Title: Compounds identified by LC-MS/MS in corn-based zoo animal feeds

Commercial grain-mixture feeds for zoo animals with a corn base were extracted with ethanol and analysed by reversed-phase liquid chromatography with positive-mode tandem mass spectrometry. Compounds were named by matching fragment spectra to reference libraries. Such feeds usually blend several plant meals with added vitamins and minerals.

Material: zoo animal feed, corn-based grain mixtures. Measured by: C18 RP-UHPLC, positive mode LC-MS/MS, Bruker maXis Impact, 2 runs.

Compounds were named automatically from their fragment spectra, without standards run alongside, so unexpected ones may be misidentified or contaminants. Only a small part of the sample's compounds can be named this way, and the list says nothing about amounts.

- Dicoumaroylspermidine — seen in 2 of 2 runs
- Diferuloylputrescine — seen in 2 of 2 runs
- Diferuloylspermidine — seen in 2 of 2 runs
- Riboflavin — seen in 2 of 2 runs
- Tryptophan — seen in 2 of 2 runs
- Dicaffeoylspermidine — seen in 1 of 2 runs
- Sinapine — seen in 1 of 2 runs
- Tyrosine — seen in 1 of 2 runs

Half of the identified compounds are polyamines conjugated to hydroxycinnamic acids, such as diferuloylputrescine and dicoumaroylspermidine, which are characteristic of maize kernels and bran. Sinapine is the choline ester of sinapic acid and typically comes from rapeseed or canola meal. Riboflavin is probably at least partly an added vitamin.